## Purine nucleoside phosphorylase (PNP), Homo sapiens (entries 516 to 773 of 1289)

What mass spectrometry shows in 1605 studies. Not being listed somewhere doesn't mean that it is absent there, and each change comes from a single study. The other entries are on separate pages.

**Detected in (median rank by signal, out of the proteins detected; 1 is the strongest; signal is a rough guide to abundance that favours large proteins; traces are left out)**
iPS cells [#750 of 3400 (5 studies, 610 to 800)]
bronchoalveolar lavage fluid [#570 of 1900 (4 studies, 480 to 730)]
A2780 cells [#1000 of 6100 (4 studies, 320 to 1300)]
CaOV3 cells [#930 of 5000 (1 study)]
UMRC-2 cells [#640 of 2400 (1 study)]
spleen [#750 of 3200 (1 study)]
Caco-2 cells (Homo sapiens with Severe acute respiratory syndrome coronavirus 2) [#940 of 5100 (4 studies, 350 to 1400)]
BPH1 cells [#520 of 1600 (1 study)]
U2OS cells [#930 of 5000 (19 studies, middle half 510 to 1700)]
WPMY-1 cells [#730 of 3100 (1 study)]
P12-ICHIKAWA cells [#760 of 3300 (1 study)]
HGEK-16 gingival keratinocytes (Homo sapiens with Aggregatibacter aphrophilus) [#760 of 3300 (1 study)]
pancreas [#900 of 4500 (5 studies, 580 to 1400)]
DKFZ-BT66 cells [#1000 of 5700 (1 study)]
Caki-2 cells [#760 of 3300 (1 study)]
blood plasma [#320 of 560 (5 studies, 190 to 500)]
anus [#680 of 2600 (1 study)]
ovarian clear cell carcinoma cells [#1000 of 6100 (1 study)]
stem cell-derived cerebral organoids [#1000 of 5600 (1 study)]
metastatic tumor [#610 of 2100 (1 study)]
H4 cells [#960 of 5100 (1 study)]
glioblastoma tumor [#760 of 3100 (1 study)]
intracranial artery [#280 of 420 (1 study)]
olfactory bulb [#750 of 3000 (2 studies, 580 to 910)]
sweat [#410 of 920 (2 studies, 400 to 420)]
glioma stem cells [#1100 of 7000 (3 studies, 750 to 1500)]
dentate gyrus [#950 of 4900 (1 study)]
NCI-H23 cells [#1000 of 5400 (2 studies, 570 to 1400)]
KURAMOCHI cells [#970 of 5100 (1 study)]
B cells [#730 of 2900 (3 studies, 440 to 1000)]
iPSC-derived midbrain progenitor cells [#1100 of 6700 (1 study)]
NCI-H838 cells [#770 of 3100 (1 study)]
Ishikawa cells [#1000 of 5400 (2 studies, 620 to 1400)]
Hs 766T cells [#670 of 2400 (2 studies, 650 to 690)]
2102Ep cells [#780 of 3200 (1 study)]
293T cells (Homo sapiens with Severe acute respiratory syndrome coronavirus 2) [#1200 of 7600 (1 study)]
HFFF-TERT fibroblasts (Homo sapiens with Vaccinia virus) [#1200 of 6900 (2 studies, 820 to 1500)]
ocular surface [#560 of 1600 (1 study)]
NBL-S cells [#880 of 3900 (1 study)]
CuFi-5 cells [#850 of 3700 (1 study)]
UPMD2 cells [#790 of 3200 (1 study)]
H441 cells [#1200 of 7600 (3 studies, 620 to 1200)]
dermal interstitial fluid [#510 of 1300 (1 study)]
epithelium overlying fibroblastic foci [#710 of 2500 (1 study)]
Calu-3 cells [#1200 of 7400 (2 studies, 650 to 1800)]
hCMEC/D3 cells [#1100 of 5500 (2 studies, 980 to 1100)]
skin fibroblasts [#920 of 4100 (9 studies, middle half 740 to 1800)]
SH-SY5Y cells [#1200 of 7100 (15 studies, middle half 1000 to 1500)]
KARPAS-45 cells [#840 of 3400 (1 study)]
Huh-7 Lunet cells [#750 of 2700 (1 study)]
embryonic stem cells [#1200 of 7100 (6 studies, 550 to 1800)]
Huh7 cells [#1200 of 7200 (11 studies, middle half 710 to 1600)]
HGEK-16 gingival keratinocytes [#810 of 3100 (1 study)]
triple-negative breast cancer cells [#700 of 2300 (1 study)]
kidney organoids [#910 of 3800 (2 studies, 740 to 1100)]
KM12 cells [#1100 of 5500 (2 studies, 840 to 1300)]
TT cells [#1300 of 8100 (1 study)]
H1975 cells [#810 of 3000 (1 study)]
cytotrophoblast progenitor cells [#800 of 2900 (1 study)]
NCH82 cells [#750 of 2600 (1 study)]
IMR-32 cells [#830 of 3200 (1 study)]
esophagus [#780 of 2800 (6 studies, 250 to 980)]
gastric tumor tissue [#570 of 1500 (1 study)]
bone marrow stromal stem cells [#900 of 3700 (1 study)]
skin [#660 of 2000 (13 studies, middle half 380 to 840)]
ileal surface epithelium [#480 of 1100 (1 study)]
LUHMES cells [#1000 of 4700 (2 studies, 630 to 1400)]
Capan-2 cells [#740 of 2400 (3 studies, 710 to 890)]
carotid artery [#700 of 2200 (1 study)]
HFF-1 cells [#1000 of 4700 (4 studies, 900 to 1500)]
cultured adipocytes [#1200 of 6000 (1 study)]
colon submucosa/wall [#830 of 3000 (1 study)]
HFFF-TERT fibroblasts [#1300 of 6900 (2 studies, 830 to 1700)]
MelJuSo cells [#1100 of 5000 (2 studies, 710 to 1400)]
skeletal muscle myotubes [#890 of 3400 (2 studies, 820 to 960)]
aortic valve [#950 of 3800 (1 study)]
H1299 cells [#1300 of 7300 (3 studies, 1200 to 1700)]
neural retina [#440 of 810 (1 study)]
bronchial epithelial cells [#940 of 3700 (3 studies, 250 to 1200)]
placental villi [#880 of 3200 (1 study)]
meningioma [#620 of 1600 (2 studies, 610 to 640)]
SU.86.86 cells [#1400 of 7900 (1 study)]
SeAx cells [#920 of 3500 (1 study)]
VM-Cub-1 cells [#770 of 2400 (1 study)]
double-positive cells [#1200 of 5800 (1 study)]
metastatic pancreatic ductal adenocarcinoma tumor [#1300 of 7000 (1 study)]
MRC-5 cells (Homo sapiens with Simian adenovirus Y25 with Severe acute respiratory syndrome coronavirus 2) [#1200 of 5900 (1 study)]
gingival fibroblasts (Homo sapiens with Human alphaherpesvirus 1) [#1100 of 5200 (1 study)]
1BR3-hTERT cells [#1400 of 7400 (1 study)]
pancreatic islets [#1100 of 4700 (3 studies, 960 to 2100)]
glomerulus [#680 of 1800 (5 studies, 370 to 1200)]
gingiva [#610 of 1400 (1 study)]
3D intestinal model [#530 of 1100 (1 study)]
T24 cells [#880 of 3000 (3 studies, 410 to 960)]
Huh7 cells (Homo sapiens with SARS coronavirus) [#1300 of 6500 (1 study)]
HMC3 cells [#1500 of 8100 (2 studies, 580 to 2300)]
neural progenitor cells [#1200 of 5700 (5 studies, 840 to 1600)]
A-498 cells [#1200 of 5300 (2 studies, 690 to 1700)]
glioblastoma [#950 of 3400 (8 studies, middle half 770 to 1200)]
CHME3 cells [#1000 of 3800 (1 study)]
soleus muscle [#1100 of 4700 (2 studies, 1000 to 1200)]
endometrium [#1000 of 4000 (1 study)]
skeletal muscle fibers [#760 of 2200 (7 studies, 270 to 1800)]
HD-MB03 cells [#1100 of 4300 (2 studies, 700 to 1500)]
dermis [#830 of 2500 (2 studies, 330 to 1300)]
RCC4 cells [#1300 of 6300 (1 study)]
CD8+ CAR-T cells [#1300 of 6400 (1 study)]
IMR-90 cells [#1400 of 7500 (1 study)]
gastric tumor tissue immune cells [#670 of 1600 (1 study)]
H9 embryonic stem cells [#1100 of 4600 (1 study)]
small airway [#860 of 2600 (1 study)]
high-grade glioma [#990 of 3500 (2 studies, 540 to 1400)]
dermal fibroblasts [#1300 of 5700 (9 studies, middle half 900 to 1400)]
AC16 cells [#1400 of 6500 (2 studies, 830 to 1900)]
MCF7 and T47D cells [#1500 of 7400 (1 study)]
skin dermal-epidermal junction [#510 of 920 (1 study)]
colorectal adenoma [#1200 of 5200 (2 studies, 880 to 1600)]
C-33 A cells [#620 of 1400 (1 study)]
MRC-5 cells [#1200 of 4700 (2 studies, 830 to 1500)]
RPMI-8226 cells [#1300 of 6200 (2 studies, 1000 to 1600)]
mitral valve [#930 of 3000 (1 study)]
placental villi (Homo sapiens with Zika virus) [#960 of 3200 (1 study)]
HFE cells [#700 of 1700 (1 study)]
ERα-CALUX cells [#1200 of 4700 (1 study)]
pancreatic tumor stroma [#750 of 1900 (1 study)]
glomeruli [#680 of 1600 (3 studies, 260 to 1100)]
iPSC-derived neurons [#1400 of 6800 (6 studies, 460 to 1700)]
sperm [#1200 of 5000 (5 studies, 350 to 5800)]
bone marrow mesenchymal stromal cells [#1200 of 4800 (2 studies, 980 to 1400)]
decidua [#750 of 1900 (1 study)]
lung alveoli [#710 of 1700 (1 study)]
SK-N-SH cells (Homo sapiens with Severe acute respiratory syndrome coronavirus 2) [#1200 of 4600 (1 study)]
colon organoids [#1000 of 3300 (3 studies, 580 to 1200)]
SK-MEL-239 cells [#1200 of 4700 (1 study)]
mature scar [#660 of 1400 (1 study)]
mammary epithelial and breast cancer cell lines [#1100 of 4300 (1 study)]
AC16 cells (Homo sapiens with Severe acute respiratory syndrome coronavirus 2) [#1200 of 4400 (1 study)]
tear fluid and conjunctival cells [#580 of 1100 (1 study)]
OV231 cells [#1500 of 7200 (1 study)]
EBC-1 cells [#1300 of 5000 (2 studies, 1100 to 1400)]
amnion [#820 of 2100 (1 study)]
seminal vesicle [#770 of 1800 (1 study)]
LN-18 cells [#860 of 2300 (1 study)]
melanoma [#1500 of 7300 (3 studies, 1200 to 2400)]
alveolar type 2 epithelial cells [#920 of 2600 (1 study)]
visceral adipose tissue [#860 of 2300 (3 studies, 280 to 880)]
iPSC-derived cardiomyocytes [#1400 of 6000 (7 studies, 810 to 3400)]
fibroblasts (Homo sapiens with Murine respirovirus) [#1600 of 7300 (1 study)]
adipose-derived stem cells [#1000 of 3100 (1 study)]
lymph node [#820 of 2000 (1 study)]
HFFF-TERT fibroblasts (Homo sapiens with Human betaherpesvirus 5) [#1500 of 7000 (2 studies, 810 to 2300)]
KMS-34 cells [#1300 of 4700 (1 study)]
KYSE-270 cells [#1700 of 8300 (1 study)]
urine [#820 of 2000 (7 studies, 360 to 1600)]
VCaP cells [#1500 of 6300 (2 studies, 1300 to 1600)]
stem cell-derived cardiomyocyte aggregates [#1200 of 4000 (1 study)]
adrenal gland [#1500 of 6300 (3 studies, 1400 to 1800)]
HFF-1 cells (Homo sapiens with Monkeypox virus) [#1000 of 3000 (1 study)]
granulosa cells [#1200 of 4000 (4 studies, 960 to 1400)]
kidney tubules [#1300 of 5000 (1 study)]
tear fluid [#970 of 2700 (6 studies, 850 to 1200)]
thoracic aorta [#1500 of 6800 (1 study)]
SCC-25 cells [#1100 of 3300 (1 study)]
induced hepatocytes [#1400 of 5900 (1 study)]
PEO1 cells [#1500 of 6300 (1 study)]
medulla oblongata [#1000 of 2900 (1 study)]
neurons [#1400 of 5800 (1 study)]
ARPE-19 cells [#1500 of 6600 (2 studies, 1100 to 2000)]
Ewing sarcoma xenograft tumors (Homo sapiens with Mus musculus) [#1400 of 5600 (1 study)]
synovial fibroblasts [#890 of 2200 (3 studies, 180 to 1100)]
hippocampus [#1200 of 4200 (3 studies, 830 to 2500)]
carotid atherosclerotic plaque [#1100 of 3000 (2 studies, 820 to 1300)]
RD cells [#1700 of 7700 (2 studies, 1000 to 2400)]
Huh7 cells (Homo sapiens with Severe acute respiratory syndrome coronavirus 2) [#1500 of 5900 (2 studies, 1100 to 1800)]
iPSC-derived dopaminergic neurons [#1800 of 8800 (1 study)]
cancer-associated fibroblasts [#1600 of 6700 (2 studies, 1400 to 1800)]
CA1 region of hippocampus [#1400 of 5300 (1 study)]
teratoma [#1100 of 3400 (1 study)]
chorionic villi [#660 of 1100 (2 studies, 350 to 960)]
substantia nigra [#1400 of 5200 (1 study)]
HLE-B3 cells [#1300 of 4600 (1 study)]
cancer cell lines [#1600 of 6900 (2 studies, 1300 to 2000)]
BT12 cells [#970 of 2400 (1 study)]
Huh7 cells (Homo sapiens with MERS coronavirus) [#1700 of 6900 (1 study)]
premotor cortex [#1200 of 3700 (1 study)]
HFFF2 cells [#1600 of 6700 (1 study)]
induced neurons [#1500 of 5900 (5 studies, 880 to 3000)]
NCM460 cells [#740 of 1300 (1 study)]
neural stem cells [#1900 of 8400 (2 studies, 1200 to 2500)]
olfactory mucosa [#1200 of 3300 (1 study)]
myocardium [#1100 of 2800 (1 study)]
skeletal muscle [#1100 of 2700 (8 studies, middle half 820 to 1400)]
transplanted colon organoids [#1400 of 4700 (1 study)]
myotubes [#1200 of 3500 (2 studies, 960 to 1500)]
iPSC-derived midbrain dopaminergic neurons [#1700 of 6800 (2 studies, 1500 to 1900)]
pancreatic neuroendocrine neoplasm [#1700 of 7000 (1 study)]
neuroepithelial stem cells [#1200 of 3200 (1 study)]
type 1 skeletal muscle fibers [#900 of 1900 (1 study)]
hepatocyte spheroids [#1200 of 3200 (3 studies, 900 to 1300)]
trigeminal ganglion [#990 of 2300 (1 study)]
BJ fibroblasts [#1000 of 2500 (1 study)]
honeycomb cyst airway [#1200 of 3500 (1 study)]
podocytes [#1100 of 2700 (2 studies)]
cardiac microtissue [#1200 of 3300 (1 study)]
HFFF-TERT fibroblasts (Homo sapiens with human cytomegalovirus) [#1600 of 5800 (1 study)]
retinal pigment epithelium [#1800 of 7100 (1 study)]
amniotic fluid cells [#890 of 1800 (3 studies, 880 to 930)]
cerebellar cortex [#820 of 1500 (1 study)]
urinary bladder [#1200 of 3100 (2 studies, 960 to 1400)]
patient-derived glioblastoma cells [#1400 of 4100 (1 study)]
LGG275 astrocytoma cells [#1600 of 5300 (1 study)]
NLF cells [#1300 of 3600 (1 study)]
fibroblasts [#1600 of 5700 (6 studies, 740 to 2000)]
LNCaP AI cells [#1800 of 6700 (1 study)]
Huh7 cells (Homo sapiens with Zika virus) [#920 of 1800 (1 study)]
RC-K8 cells [#1900 of 7800 (1 study)]
HSC-6 cells [#1200 of 3200 (1 study)]
C-28/I2 cells [#1300 of 3800 (1 study)]
OVSAHO cells [#1500 of 5000 (1 study)]
GAMG cells [#1800 of 7000 (2 studies, 1700 to 2000)]
SW1710 cells [#1100 of 2500 (1 study)]
H226 cells [#1200 of 3100 (1 study)]
infrarenal aorta [#1100 of 2300 (1 study)]
fibroblasts (Homo sapiens with Human betaherpesvirus 5) [#1800 of 6900 (1 study)]
brainstem organoids [#1200 of 3000 (1 study)]
SK-N-SH cells (Homo sapiens with West Nile virus) [#1300 of 3200 (1 study)]
HaCaT cells (Homo sapiens with Human alphaherpesvirus 1) [#1700 of 5800 (1 study)]
UPMM2 cells [#1200 of 3000 (1 study)]
fibroblastic foci [#1000 of 2000 (2 studies, 850 to 1200)]
iPSC-derived podocytes [#1300 of 3400 (1 study)]
HK-2 cells [#1500 of 4600 (2 studies, 840 to 2300)]
WM-266-4 cells [#1100 of 2500 (1 study)]
Huh7 cells (Homo sapiens with Poliovirus) [#960 of 1800 (1 study)]
hippocampal graft (Homo sapiens with Mus musculus) [#2000 of 7600 (1 study)]
ascending colon [#1100 of 2300 (1 study)]
BEAS-2B cells [#1200 of 2500 (3 studies, 360 to 1300)]
BT-549 cells [#1800 of 5900 (4 studies, 340 to 2900)]
tumor [#1800 of 6200 (1 study)]
C3A cells [#1400 of 3400 (1 study)]
type 2 skeletal muscle fibers [#1000 of 1900 (1 study)]
UPMM3 cells [#1300 of 3200 (1 study)]
HCT-15 cells [#1800 of 5900 (2 studies, 730 to 2900)]
SK-N-SH cells (Homo sapiens with Japanese encephalitis virus) [#1300 of 3200 (1 study)]
appendix [#1100 of 2000 (1 study)]
dorsolateral prefrontal cortex [#1300 of 2800 (1 study)]
epidermal keratinocytes [#1300 of 2900 (3 studies, 360 to 2200)]
HepaRG cells [#1100 of 2200 (3 studies, 1100 to 1300)]
oral squamous cell carcinoma tissue [#990 of 1700 (1 study)]
endometrial stromal cells [#860 of 1300 (1 study)]
differentiated neural progenitor cells [#1900 of 5900 (1 study)]
cortical organoids [#1700 of 4900 (4 studies, 1100 to 3300)]
adipocytes [#1500 of 3700 (2 studies, 620 to 2400)]
SF188 cells [#1300 of 2800 (1 study)]
myospheres [#1200 of 2500 (1 study)]
femoral artery [#1500 of 3600 (1 study)]
cerebral cortex [#1900 of 5500 (4 studies, 1500 to 2700)]
stem cell-derived islets [#1700 of 4700 (1 study)]
brown adipocytes [#1400 of 3100 (1 study)]